**Eukaryotic translation initiation factor 3 subunit K (EIF3K), Gallus gallus**

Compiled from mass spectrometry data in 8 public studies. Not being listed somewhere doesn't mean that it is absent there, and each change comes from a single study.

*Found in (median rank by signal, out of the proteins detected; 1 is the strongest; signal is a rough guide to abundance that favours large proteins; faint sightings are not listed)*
midbrain [rank 430 of 5800 (1 study)]
brain [rank 880 of 6300 (1 study)]
DT40 cells [rank 800 of 5100 (2 studies, 490 to 1100)]
embryonic fibroblasts [rank 720 of 2300 (1 study)]
chondrogenic micromass culture [rank 1400 of 5900 (1 study)]
bursa of Fabricius (Gallus gallus with Reticuloendotheliosis virus) [rank 1600 of 5600 (1 study)]
liver [rank 1700 of 5300 (1 study)]

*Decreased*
day 6 vs day 1 of chondrogenic culture, in chondrogenic micromass cultures from chicken embryonic limb bud chondroprogenitor cells: 1.8x (n=3)